Title: PDE1A – Phosphodiesterase, Sus scrofa [A0A5G2QEZ9]

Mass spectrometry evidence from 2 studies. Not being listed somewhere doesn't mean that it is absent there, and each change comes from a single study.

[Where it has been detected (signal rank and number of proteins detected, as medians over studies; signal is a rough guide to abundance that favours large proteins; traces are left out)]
cerebral cortex — no. 1100 of 4600 (1 study)
caudate nucleus — no. 1900 of 5100 (1 study)
pituitary gland — no. 3800 of 6400 (1 study)